LOC100819391 – KOW domain-containing protein, Glycine max [I1J9E4]

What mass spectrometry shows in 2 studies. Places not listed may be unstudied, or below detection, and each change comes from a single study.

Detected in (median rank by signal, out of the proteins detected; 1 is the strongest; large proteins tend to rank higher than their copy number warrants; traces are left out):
• tempeh (microbial community with Glycine max): rank 330 of 1100 (1 study)
• tofu: rank 560 of 1300 (1 study)
• leaf: rank 700 of 1800 (1 study)
• miso (microbial community with Glycine max): rank 780 of 1200 (1 study)

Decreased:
• low phosphate vs high phosphate [first trifoliate leaves of soybean (Williams 82) seedlings grown hydroponically]: 2-fold (n=3)